Sus scrofa TXNDC11, Thioredoxin domain containing 11

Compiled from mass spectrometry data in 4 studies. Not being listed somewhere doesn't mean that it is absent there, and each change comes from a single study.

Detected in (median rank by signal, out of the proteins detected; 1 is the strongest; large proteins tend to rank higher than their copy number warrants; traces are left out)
• pancreas [#2400 of 6500 (2 studies, 2100 to 2800)]
• anterior pituitary cells [#3100 of 6400 (1 study)]
• pancreatic ductal organoids [#5100 of 8300 (1 study)]